FUBP3 (Far upstream element binding protein 3), Sus scrofa

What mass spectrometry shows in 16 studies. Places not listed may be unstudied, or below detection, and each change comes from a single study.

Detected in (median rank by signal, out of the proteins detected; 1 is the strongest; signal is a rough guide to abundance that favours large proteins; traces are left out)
• granulosa cells	rank 520 of 3700 (2 studies, 420 to 620)
• distal colon	rank 630 of 3200 (1 study)
• pancreas	rank 1600 of 6500 (2 studies)
• pancreatic ductal organoids	rank 1800 of 8300 (1 study)
• lung	rank 1500 of 4200 (2 studies, 1200 to 1800)
• endometrium	rank 1800 of 5100 (1 study)
• anterior pituitary cells	rank 2100 of 6400 (1 study)
• liver	rank 2200 of 5600 (1 study)
• airway leukocytes	rank 1500 of 2400 (1 study)
• IPEC-J2 cells (Sus scrofa with Salmonella enterica)	rank 1400 of 2100 (1 study)
• IPEC-J2 cells	rank 1400 of 2000 (1 study)
• duodenum	rank 2000 of 3500 (1 study)
• longissimus dorsi muscle	rank 2500 of 5100 (1 study)
• lung lower lobe	rank 2000 of 3200 (1 study)
• lung	rank 2500 of 4600 (1 study)
• left atrium	rank 3000 of 5200 (1 study)
• right atrium	rank 3000 of 5200 (1 study)
• left ventricle	rank 3100 of 5000 (1 study)
• right ventricle	rank 3200 of 5000 (1 study)